## ubiquitinyl hydrolase 1 (atxn3), Danio rerio [A0A0R4ITP2]

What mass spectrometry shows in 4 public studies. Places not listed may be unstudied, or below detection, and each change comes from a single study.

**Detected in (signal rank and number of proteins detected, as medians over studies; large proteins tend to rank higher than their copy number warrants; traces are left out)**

- liver: no. 1600 of 5200 (1 study)
- embryo: no. 2300 of 3800 (1 study)
- sperm: no. 2900 of 4700 (1 study)
- PAC2 cells: no. 4400 of 6400 (1 study)